== Chlorocebus sabaeus KLHL26, Kelch like family member 26 ==

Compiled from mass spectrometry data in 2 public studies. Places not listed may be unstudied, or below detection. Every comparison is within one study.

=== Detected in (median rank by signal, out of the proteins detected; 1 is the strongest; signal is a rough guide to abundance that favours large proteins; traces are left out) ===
* COS-7 cells | no. 3700 of 7900 (1 study)
* Vero E6 cells (Chlorocebus sabaeus with Severe acute respiratory syndrome coronavirus 2) | no. 3500 of 6100 (1 study)
* Vero E6 cells | no. 3600 of 6100 (1 study)